TXNRD1 Thioredoxin reductase 1, cytoplasmic in Sus scrofa [A0A5G2RAB5]

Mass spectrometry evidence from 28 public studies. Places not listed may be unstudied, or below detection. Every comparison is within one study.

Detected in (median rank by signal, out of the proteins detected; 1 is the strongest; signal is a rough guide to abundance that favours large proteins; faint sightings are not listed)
- ileum: #450 of 3300 (1 study)
- distal colon: #520 of 3200 (1 study)
- stomach fundus: #480 of 2400 (1 study)
- sperm: #410 of 1700 (1 study)
- left ventricle: #710 of 5000 (1 study)
- fermented sausage (Sus scrofa with Lactococcus lactis): #450 of 1900 (1 study)
- duodenum: #620 of 3500 (1 study)
- right ventricle: #770 of 5000 (1 study)
- left atrium: #830 of 5200 (1 study)
- jejunum: #680 of 3500 (1 study)
- cerebral cortex: #860 of 4600 (1 study)
- kidney: #740 of 3300 (1 study)
- right atrium: #960 of 5200 (1 study)
- sperm: #580 of 1800 (1 study)
- proximal colon: #810 of 3500 (1 study)
- caudate nucleus: #1000 of 5100 (1 study)
- pancreatic ductal organoids: #1300 of 8300 (1 study)
- endometrium: #1100 of 5100 (1 study)
- pituitary gland: #1300 of 6400 (1 study)
- stomach pylorus: #920 of 3000 (1 study)
- cecum: #990 of 3500 (1 study)
- heart left ventricle: #880 of 2400 (2 studies, 840 to 920)
- jejunum: #660 of 1300 (1 study)
- lung lower lobe: #1000 of 3200 (1 study)
- lung: #1300 of 4600 (1 study)
- lung upper lobe: #1100 of 2900 (1 study)
- liver: #1200 of 3700 (2 studies, 760 to 1700)
- jejunum (Sus scrofa domesticus with Porcine epidemic diarrhea virus): #730 of 1300 (1 study)
- IPEC-J2 cells: #1000 of 2000 (1 study)
- anterior pituitary cells: #1900 of 6400 (1 study)
- IPEC-J2 cells (Sus scrofa with Salmonella enterica): #1200 of 2100 (1 study)
- airway leukocytes: #1300 of 2400 (1 study)
- lung: #1900 of 4200 (2 studies, 1500 to 2200)
- heart: #1400 of 2400 (1 study)
- skeletal muscle: #1600 of 3000 (1 study)
- granulosa cells: #1900 of 4300 (1 study)
- pancreas: #2500 of 6500 (2 studies, 2300 to 2600)
- longissimus dorsi muscle: #2800 of 5100 (1 study)

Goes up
- blood plasma of female Yorkshire pigs depleted of abundant proteins, 36 h into the experiment | abdominal sepsis with early APRV vs sham laparotomy | 3-fold (n=4)
- longissimus dorsi muscle of small-body Lijiang pigs | 6 months vs 0 months old, small-body Lijiang pigs | 1.6-fold (n=3)